**5580239, Calmodulin, Aedes aegypti**

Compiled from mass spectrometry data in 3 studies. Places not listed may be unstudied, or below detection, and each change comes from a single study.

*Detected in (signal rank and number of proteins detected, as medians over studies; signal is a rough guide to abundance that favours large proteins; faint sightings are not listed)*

  midgut  rank 54 of 2900 (1 study)
  Aag-2 cells  rank 150 of 1400 (1 study)
  Aag-2 cells (Aedes aegypti with Chikungunya virus)  rank 220 of 1300 (1 study)
  embryo (Aedes aegypti with Wolbachia pipientis)  rank 490 of 1000 (1 study)
  testis (Aedes aegypti with Wolbachia pipientis)  rank 1300 of 2400 (1 study)